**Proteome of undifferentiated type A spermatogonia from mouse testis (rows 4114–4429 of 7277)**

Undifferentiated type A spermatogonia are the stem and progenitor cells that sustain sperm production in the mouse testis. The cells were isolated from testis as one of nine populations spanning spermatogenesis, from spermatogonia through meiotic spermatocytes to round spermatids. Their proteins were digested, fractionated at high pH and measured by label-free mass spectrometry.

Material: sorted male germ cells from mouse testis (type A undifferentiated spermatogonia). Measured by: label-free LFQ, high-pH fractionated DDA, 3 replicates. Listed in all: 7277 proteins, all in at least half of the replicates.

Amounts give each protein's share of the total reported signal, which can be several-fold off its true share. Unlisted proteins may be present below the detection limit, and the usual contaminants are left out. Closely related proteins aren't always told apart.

* TBC1 domain family member 10B (Tbc1d10b)	16 ppm
* AT-rich interactive domain-containing protein 3A (Arid3a)	16 ppm
* Probable phospholipid-transporting ATPase IIA (Atp9a)	16 ppm
* Activating transcription factor 7-interacting protein 1 (Atf7ip)	16 ppm
* Gametocyte-specific factor 1 (Gtsf1)	16 ppm
* Mediator of RNA polymerase II transcription subunit 16 (Med16)	16 ppm
* Endoplasmic reticulum membrane protein complex subunit 7 (Emc7)	16 ppm
* Dynein axonemal heavy chain 1 (Dnah1)	16 ppm
* Prolyl 4-hydroxylase subunit alpha-2 (P4ha2)	16 ppm
* Peroxisomal membrane protein 11B (Pex11b)	16 ppm
* Transmembrane protein 230 (Tmem230)	16 ppm
* Protein phosphatase EYA3 (Eya3)	16 ppm
* Protein OS-9 (Os9)	16 ppm
* Mediator of RNA polymerase II transcription subunit 12 (Med12)	16 ppm
* Terminal nucleotidyltransferase 4B (Tent4b)	16 ppm
* Branched-chain alpha-ketoacid dehydrogenase kinase (Bckdk)	16 ppm
* Endoplasmic reticulum-Golgi intermediate compartment protein 2 (Ergic2)	16 ppm
* R3H and coiled-coil domain-containing protein 1 (R3hcc1)	16 ppm
* Probable ribosome biogenesis protein RLP24 (Rsl24d1)	16 ppm
* Protein arginine methyltransferase NDUFAF7, mitochondrial (Ndufaf7)	16 ppm
* Nuclear receptor-binding factor 2 (Nrbf2)	16 ppm
* ERI1 exoribonuclease 3 (Eri3)	16 ppm
* Spermine synthase (Sms)	16 ppm
* GPI-anchor transamidase component GPAA1 (Gpaa1)	16 ppm
* Meiosis-specific coiled-coil domain-containing protein MEIOC (Meioc)	16 ppm
* Pseudouridylate synthase RPUSD2 (Rpusd2)	16 ppm
* Serine/threonine-protein kinase LMTK2 (Lmtk2)	16 ppm
* Ran-binding protein 10 (Ranbp10)	16 ppm
* Large ribosomal subunit protein bL20m (Mrpl20)	16 ppm
* Sorting nexin-30 (Snx30)	16 ppm
* Son of sevenless homolog 1 (Sos1)	16 ppm
* D-aminoacyl-tRNA deacylase 1 (Dtd1)	16 ppm
* Dual specificity protein kinase CLK3 (Clk3)	15 ppm
* tRNA endonuclease ANKZF1 (Ankzf1)	15 ppm
* eIF-2-alpha kinase GCN2 (Eif2ak4)	15 ppm
* Serine/threonine-protein phosphatase 2A 56 kDa regulatory subunit epsilon isoform (Ppp2r5e)	15 ppm
* Large ribosomal subunit protein mL55 (Mrpl55)	15 ppm
* Large ribosomal subunit protein bL27m (Mrpl27)	15 ppm
* Protein transport protein Sec24A (Sec24a)	15 ppm
* DNA-directed RNA polymerase II subunit GRINL1A (Polr2m)	15 ppm
* Zinc finger matrin-type protein 2 (Zmat2)	15 ppm
* Calpain small subunit 1 (Capns1)	15 ppm
* Histone acetyltransferase KAT6A (Kat6a)	15 ppm
* Putative monooxygenase p33MONOX (P33monox)	15 ppm
* Cyclin-T1 (Ccnt1)	15 ppm
* S-adenosyl-L-methionine-dependent tRNA 4-demethylwyosine synthase TYW1 (Tyw1)	15 ppm
* Large ribosomal subunit protein mL53 (Mrpl53)	15 ppm
* UDP-glucuronic acid decarboxylase 1 (Uxs1)	15 ppm
* TATA-box-binding protein (Tbp/Tbpl2)	15 ppm
* Transmembrane protein 256 (Tmem256)	15 ppm
* Oxysterol-binding protein-related protein 11 (Osbpl11)	15 ppm
* PHD finger protein 20 (Phf20)	15 ppm
* Kinesin-like protein KIF27 (Kif27)	15 ppm
* Biogenesis of lysosome-related organelles complex 1 subunit 2 (Bloc1s2)	15 ppm
* TBC1 domain family member 17 (Tbc1d17)	15 ppm
* STE20-related kinase adapter protein alpha (Strada)	15 ppm
* Splicing factor YJU2 (Yju2)	15 ppm
* Protein AF-10 (Mllt10)	15 ppm
* Retinal rod rhodopsin-sensitive cGMP 3',5'-cyclic phosphodiesterase subunit delta (Pde6d)	15 ppm
* 18S rRNA (guanine-N(7))-methyltransferase (Bud23)	15 ppm
* Mitochondrial inner membrane protein OXA1L (Oxa1l)	15 ppm
* Large ribosomal subunit protein mL50 (Mrpl50)	15 ppm
* Uridine diphosphate glucose pyrophosphatase NUDT14 (Nudt14)	15 ppm
* Magnesium-dependent phosphatase 1 (Mdp1)	15 ppm
* N-terminal Xaa-Pro-Lys N-methyltransferase 1 (Ntmt1)	15 ppm
* Testin (Tes)	15 ppm
* Geminin (Gmnn)	15 ppm
* Synaptosomal-associated protein 47 (Snap47)	15 ppm
* 3-keto-steroid reductase/17-beta-hydroxysteroid dehydrogenase 7 (Hsd17b7)	15 ppm
* Microspherule protein 1 (Mcrs1)	15 ppm
* Threonine synthase-like 2 (Thnsl2)	15 ppm
* Cilia- and flagella-associated protein 20 (Cfap20)	15 ppm
* tRNA N(3)-cytidine methyltransferase METTL2 (Mettl2)	15 ppm
* Microtubule-associated protein 1A (Map1a)	15 ppm
* Large ribosomal subunit protein uL30m (Mrpl30)	15 ppm
* B-cell CLL/lymphoma 7 protein family member B (Bcl7b)	15 ppm
* Cytidine deaminase (Cda)	15 ppm
* Splicing factor, arginine/serine-rich 19 (Scaf1)	15 ppm
* Rho GTPase-activating protein 32 (Arhgap32)	15 ppm
* Ubiquitin carboxyl-terminal hydrolase MINDY-3 (Mindy3)	15 ppm
* Lysine-specific demethylase PHF2 (Phf2)	15 ppm
* E3 ubiquitin-protein ligase UBR3 (Ubr3)	15 ppm
* Glycerol kinase 2 (Gk2)	15 ppm
* N-acetylgalactosamine kinase (Galk2)	15 ppm
* 5'-3' exonuclease PLD3 (Pld3)	15 ppm
* Golgin subfamily A member 1 (Golga1)	15 ppm
* RAC-alpha serine/threonine-protein kinase (Akt1)	15 ppm
* BRCA1-A complex subunit RAP80 (Uimc1)	15 ppm
* Mitochondrial nucleoid-associated protein 1 (Mtnap1)	15 ppm
* T-cell leukemia/lymphoma protein 1A (Tcl1a)	15 ppm
* Deoxyribonuclease TATDN1 (Tatdn1)	15 ppm
* Sterol regulatory element-binding protein cleavage-activating protein (Scap)	15 ppm
* Xylulose kinase (Xylb)	15 ppm
* Neuralized-like protein 4 (Neurl4)	15 ppm
* Phosphatidylinositol 5-phosphate 4-kinase type-2 alpha (Pip4k2a)	15 ppm
* COMM domain-containing protein 3 (Commd3)	15 ppm
* Calcium/calmodulin-dependent protein kinase type 1 (Camk1)	15 ppm
* Oxysterol-binding protein-related protein 1 (Osbpl1a)	15 ppm
* Transcription factor 20 (Tcf20)	15 ppm
* Calcineurin subunit B type 2 (Ppp3r2)	15 ppm
* Coiled-coil domain-containing protein 97 (Ccdc97)	15 ppm
* Arginine/serine-rich coiled-coil protein 2 (Rsrc2)	15 ppm
* Immunoglobulin-binding protein 1 (Igbp1)	15 ppm
* COX assembly mitochondrial protein homolog (Cmc1)	15 ppm
* Zinc finger protein 281 (Znf281)	15 ppm
* Potassium voltage-gated channel subfamily A member 7 (Kcna7)	15 ppm
* Synaptophysin-like protein 1 (Sypl1)	15 ppm
* Protein FAM241B (Fam241b)	15 ppm
* Dynein light chain 2, cytoplasmic (Dynll2)	15 ppm
* ARL14 effector protein (Arl14ep)	15 ppm
* Putative RNA polymerase II subunit B1 CTD phosphatase Rpap2 (Rpap2)	15 ppm
* AP-4 complex subunit beta-1 (Ap4b1)	15 ppm
* General transcription factor IIH subunit 5 (Gtf2h5)	15 ppm
* Na(+)/H(+) exchange regulatory cofactor NHE-RF2 (Nherf2)	15 ppm
* Mth938 domain-containing protein (Aamdc)	15 ppm
* GDP-fucose protein O-fucosyltransferase 2 (Pofut2)	15 ppm
* Mitogen-activated protein kinase kinase kinase 7 (Map3k7)	15 ppm
* Carnitine O-acetyltransferase (Crat)	15 ppm
* Nucleolar MIF4G domain-containing protein 1 (Nom1)	15 ppm
* Bis(5'-adenosyl)-triphosphatase enpp4 (Enpp4)	15 ppm
* Scm-like with four MBT domains protein 2 (Sfmbt2)	15 ppm
* Sodium/potassium-transporting ATPase subunit beta-1 (Atp1b1)	15 ppm
* Large ribosomal subunit protein bL33m (Mrpl33)	15 ppm
* Glycogen [starch] synthase, muscle (Gys1)	15 ppm
* NPC intracellular cholesterol transporter 1 (Npc1)	15 ppm
* Proteasome maturation protein (Pomp)	15 ppm
* E3 ubiquitin-protein ligase DZIP3 (Dzip3)	15 ppm
* Glutamyl aminopeptidase (Enpep)	15 ppm
* Mis18-binding protein 1 (Mis18bp1)	15 ppm
* Stromal cell-derived factor 2 (Sdf2)	15 ppm
* Transmembrane protein 131 (Tmem131)	15 ppm
* Heat shock 70 kDa protein 12B (Hspa12b)	15 ppm
* Calpain-7 (Capn7)	15 ppm
* Mitogen-activated protein kinase 15 (Mapk15)	15 ppm
* Ubiquitin-conjugating enzyme E2 Q1 (Ube2q1)	15 ppm
* Retinol dehydrogenase 13 (Rdh13)	15 ppm
* 5'-3' exoribonuclease 1 (Xrn1)	15 ppm
* Renin receptor (Atp6ap2)	15 ppm
* Ras-related protein Rab-24 (Rab24)	15 ppm
* Host cell factor 2 (Hcfc2)	15 ppm
* Retinol dehydrogenase 14 (Rdh14)	15 ppm
* Transcription elongation factor, mitochondrial (Tefm)	15 ppm
* UPF0488 protein C8orf33 homolog (Q3U6N9)	15 ppm
* Mitotic checkpoint serine/threonine-protein kinase BUB1 (Bub1)	14 ppm
* Propionyl-CoA carboxylase beta chain, mitochondrial (Pccb)	14 ppm
* Ribose-phosphate pyrophosphokinase 2 (Prps2)	14 ppm
* Shugoshin 2A (Sgo2a)	14 ppm
* Tudor domain-containing protein 5 (Tdrd5)	14 ppm
* Serine/threonine-protein kinase DCLK2 (Dclk2)	14 ppm
* Syntaxin-6 (Stx6)	14 ppm
* COUP transcription factor 2 (Nr2f2/Nr2f1)	14 ppm
* RWD domain-containing protein 1 (Rwdd1)	14 ppm
* G-protein-signaling modulator 1 (Gpsm1)	14 ppm
* General transcription factor 3C polypeptide 4 (Gtf3c4)	14 ppm
* Protein mono-ADP-ribosyltransferase PARP14 (Parp14)	14 ppm
* TBC1 domain family member 23 (Tbc1d23)	14 ppm
* Histone acetyltransferase KAT8 (Kat8)	14 ppm
* Nitric oxide-associated protein 1 (Noa1)	14 ppm
* Ubiquitin-associated protein 1 (Ubap1)	14 ppm
* Fibrous sheath-interacting protein 2 (Fsip2)	14 ppm
* Apoptosis-stimulating of p53 protein 1 (Ppp1r13b)	14 ppm
* Sortilin (Sort1)	14 ppm
* Serine/threonine-protein phosphatase 6 regulatory ankyrin repeat subunit A (Ankrd28)	14 ppm
* NEDD8-conjugating enzyme UBE2F (Ube2f)	14 ppm
* Threonylcarbamoyladenosine tRNA methylthiotransferase (Cdkal1)	14 ppm
* TLE family member 5 (Tle5)	14 ppm
* PH-interacting protein (Phip)	14 ppm
* Chromodomain-helicase-DNA-binding protein 1 (Chd1)	14 ppm
* Intersectin-2 (Itsn2)	14 ppm
* Protein FAM3C (Fam3c)	14 ppm
* V-type proton ATPase subunit S1 (Atp6ap1)	14 ppm
* TBC1 domain family member 4 (Tbc1d4)	14 ppm
* tRNA-splicing endonuclease subunit Sen54 (Tsen54)	14 ppm
* DnaJ homolog subfamily A member 4 (Dnaja4)	14 ppm
* Transcriptional repressor CTCF (Ctcf)	14 ppm
* GA-binding protein subunit beta-1 (Gabpb1)	14 ppm
* N-lysine methyltransferase SETD6 (Setd6)	14 ppm
* CD9 antigen (Cd9)	14 ppm
* Actin-related protein 8 (Actr8)	14 ppm
* ADP-ribosylation factor-binding protein GGA3 (Gga3)	14 ppm
* PRKC apoptosis WT1 regulator protein (Pawr)	14 ppm
* 26S proteasome non-ATPase regulatory subunit 10 (Psmd10)	14 ppm
* DDB1- and CUL4-associated factor 6 (Dcaf6)	14 ppm
* Ribosome production factor 1 (Rpf1)	14 ppm
* PDZ domain-containing protein GIPC1 (Gipc1)	14 ppm
* Protein BCAP (Odf2l)	14 ppm
* Histone-lysine N-methyltransferase EZH1 (Ezh1)	14 ppm
* Geranylgeranyl pyrophosphate synthase (Ggps1)	14 ppm
* Centrosomal protein of 41 kDa (Cep41)	14 ppm
* Trafficking protein particle complex subunit 4 (Trappc4)	14 ppm
* Sorting nexin-8 (Snx8)	14 ppm
* Dolichyl-phosphate beta-glucosyltransferase (Alg5)	14 ppm
* Cytochrome c oxidase assembly protein COX19 (Cox19)	14 ppm
* Protein O-glucosyltransferase 1 (Poglut1)	14 ppm
* Intermembrane lipid transfer protein VPS13B (Vps13b)	14 ppm
* GON-4-like protein (Gon4l)	14 ppm
* Arginine-glutamic acid dipeptide repeats protein (Rere)	14 ppm
* Protein HTATIP2 (Htatip2)	14 ppm
* Actin-binding protein WASF1 (Wasf1)	14 ppm
* Receptor-type tyrosine-protein phosphatase C (Ptprc)	14 ppm
* Procathepsin L (Ctsl)	14 ppm
* Ectopic P granules protein 5 homolog (Epg5)	14 ppm
* Leucine-rich repeat protein SHOC-2 (Shoc2)	14 ppm
* Ran guanine nucleotide release factor (Rangrf)	14 ppm
* Vacuolar fusion protein CCZ1 homolog (Ccz1)	14 ppm
* Centromere protein P (Cenpp)	14 ppm
* Zinc finger FYVE domain-containing protein 16 (Zfyve16)	14 ppm
* Alpha-parvin (Parva)	14 ppm
* Arginine/serine-rich protein PNISR (Pnisr)	14 ppm
* Serum paraoxonase/lactonase 3 (Pon3)	14 ppm
* Derlin-2 (Derl2)	14 ppm
* Msx2-interacting protein (Spen)	14 ppm
* RING finger protein 32 (Rnf32)	14 ppm
* GDP-fucose protein O-fucosyltransferase 4 (Fut11)	14 ppm
* Testis-expressed protein 12 (Tex12)	14 ppm
* Inactive phospholipase C-like protein 2 (Plcl2)	14 ppm
* Mothers against decapentaplegic homolog 4 (Smad4)	14 ppm
* Polyribonucleotide 5'-hydroxyl-kinase Clp1 (Clp1)	14 ppm
* Small ribosomal subunit protein uS15m (Mrps15)	14 ppm
* 40-kDa huntingtin-associated protein (F8a1)	14 ppm
* Forkhead box protein K1 (Foxk1)	14 ppm
* Pumilio homolog 2 (Pum2)	14 ppm
* KICSTOR complex protein SZT2 (Szt2)	14 ppm
* Protein CASP (Cux1)	14 ppm
* Protein FAN (Nsmaf)	14 ppm
* Activating signal cointegrator 1 complex subunit 1 (Ascc1)	14 ppm
* Disabled homolog 2-interacting protein (Dab2ip)	14 ppm
* E3 ubiquitin-protein ligase RMND5A (Rmnd5a)	14 ppm
* Myosin regulatory light polypeptide 9 (Myl9)	14 ppm
* Diphosphoinositol polyphosphate phosphohydrolase 2 (Nudt4)	14 ppm
* E3 SUMO-protein ligase PIAS2 (Pias2)	14 ppm
* Transmembrane protein 201 (Tmem201)	14 ppm
* Activating signal cointegrator 1 (Trip4)	14 ppm
* Prolyl 3-hydroxylase OGFOD1 (Ogfod1)	13 ppm
* DNA mismatch repair protein Msh3 (Msh3)	13 ppm
* p53 and DNA damage-regulated protein 1 (Pdrg1)	13 ppm
* Centriolar coiled-coil protein of 110 kDa (Ccp110)	13 ppm
* Tyrosine-protein kinase Fyn (Fyn)	13 ppm
* Histone-arginine methyltransferase CARM1 (Carm1)	13 ppm
* ATP synthase F(0) complex subunit e, mitochondrial (Atp5me)	13 ppm
* mRNA (2'-O-methyladenosine-N(6)-)-methyltransferase (Pcif1)	13 ppm
* Ras-related protein Rab-43 (Rab43)	13 ppm
* Cancer-related nucleoside-triphosphatase homolog (Ntpcr)	13 ppm
* Metallothionein-1 (Mt1)	13 ppm
* AP-1 complex subunit mu-2 (Ap1m2)	13 ppm
* GA-binding protein subunit beta-2 (Gabpb2)	13 ppm
* Leucine-rich repeat and calponin homology domain-containing protein 4 (Lrch4)	13 ppm
* 28S rRNA (uridine-N(3))-methyltransferase (Spout1)	13 ppm
* Angiogenic factor with G patch and FHA domains 1 (Aggf1)	13 ppm
* Polyhomeotic-like protein 2 (Phc2)	13 ppm
* F-box only protein 7 (Fbxo7)	13 ppm
* NAD-dependent protein deacetylase sirtuin-2 (Sirt2)	13 ppm
* Breakpoint cluster region protein (Bcr)	13 ppm
* FAD-dependent oxidoreductase domain-containing protein 1 (Foxred1)	13 ppm
* CREB-regulated transcription coactivator 1 (Crtc1)	13 ppm
* Tyrosine-protein kinase JAK1 (Jak1)	13 ppm
* Tubulin beta-3 chain (Tubb3)	13 ppm
* Nondiscriminating glutamyl-tRNA synthetase EARS2, mitochondrial (Ears2)	13 ppm
* Ras-related protein Rap-2b (Rap2b)	13 ppm
* tRNA-dihydrouridine(16/17) synthase [NAD(P)(+)]-like (Dus1l)	13 ppm
* NAD(P)H dehydrogenase [quinone] 1 (Nqo1)	13 ppm
* Protein argonaute-4 (Ago4)	13 ppm, detected in 2 of 3
* Mitochondrial genome maintenance exonuclease 1 (Mgme1)	13 ppm
* G patch domain-containing protein 1 (Gpatch1)	13 ppm
* Immediate early response 3-interacting protein 1 (Ier3ip1)	13 ppm
* Calcium/calmodulin-dependent protein kinase type 1D (Camk1d)	13 ppm
* Peroxidasin homolog (Pxdn)	13 ppm
* Dystonin (Dst)	13 ppm
* tRNA wybutosine-synthesizing protein 3 homolog (Tyw3)	13 ppm
* POC1 centriolar protein homolog A (Poc1a)	13 ppm
* Death-associated protein kinase 2 (Dapk2)	13 ppm
* BBSome complex member BBS2 (Bbs2)	13 ppm
* Glutamine amidotransferase-like class 1 domain-containing protein 1 (Gatd1)	13 ppm
* eIF5-mimic protein 1 (Bzw2)	13 ppm
* Serine/threonine-protein kinase 10 (Stk10)	13 ppm
* Hsp90 co-chaperone Cdc37-like 1 (Cdc37l1)	13 ppm
* MOB-like protein phocein (Mob4)	13 ppm
* Sphingolipid delta(4)-desaturase DES1 (Degs1)	13 ppm
* 55 kDa erythrocyte membrane protein (Mpp1)	13 ppm
* STE20/SPS1-related proline-alanine-rich protein kinase (Stk39)	13 ppm
* Adenosine deaminase domain-containing protein 1 (Adad1)	13 ppm
* U5 small nuclear ribonucleoprotein TSSC4 (Tssc4)	13 ppm
* ATR-interacting protein (Atrip)	13 ppm
* KAT8 regulatory NSL complex subunit 3 (Kansl3)	13 ppm
* Transcription factor E2-alpha (Tcf3)	13 ppm
* Dipeptidyl peptidase 1 (Ctsc)	13 ppm
* Double-stranded RNA-specific editase 1 (Adarb1)	13 ppm
* Junctional adhesion molecule A (F11r)	13 ppm
* HAUS augmin-like complex subunit 7 (Haus7)	13 ppm
* Mediator of RNA polymerase II transcription subunit 7 (Med7)	13 ppm
* RNA-binding region-containing protein 3 (Rnpc3)	13 ppm
* Citramalyl-CoA lyase, mitochondrial (Clybl)	13 ppm
* Beclin 1-associated autophagy-related key regulator (Atg14)	13 ppm
* Meiosis regulator and mRNA stability factor 1 (Marf1)	13 ppm
* Centrosomal protein of 135 kDa (Cep135)	13 ppm
* Serine/threonine-protein kinase SIK3 (Sik3)	13 ppm
* E3 SUMO-protein ligase NSE2 (Nsmce2)	13 ppm
* Protein FAM76B (Fam76b)	13 ppm
* Etoposide-induced protein 2.4 (Ei24)	13 ppm
* Vesicle-associated membrane protein 4 (Vamp4)	13 ppm
* Inhibitor of nuclear factor kappa-B kinase-interacting protein (Ikbip)	13 ppm
* Pleckstrin homology domain-containing family F member 1 (Plekhf1)	13 ppm
* Protein LTV1 homolog (Ltv1)	13 ppm
* Coiled-coil domain-containing protein 134 (Ccdc134)	13 ppm
* Mitofusin-2 (Mfn2)	13 ppm
* Di-N-acetylchitobiase (Ctbs)	13 ppm
* Alcohol dehydrogenase 1 (Adh1)	13 ppm
* Hormone-sensitive lipase (Lipe)	13 ppm
* Transmembrane protein 168 (Tmem168)	13 ppm
* CCR4-NOT transcription complex subunit 6 (Cnot6)	13 ppm
* Leucine-rich repeat-containing protein 42 (Lrrc42)	13 ppm
* Protein cereblon (Crbn)	13 ppm
* Mitochondrial transcription rescue factor 1 (Mtres1)	13 ppm
* Glucosamine-6-phosphate deaminase 2 (Gnpda2)	13 ppm
* Large ribosomal subunit protein uL16-like (Rpl10l)	13 ppm
* Endoplasmic reticulum-Golgi intermediate compartment protein 3 (Ergic3)	13 ppm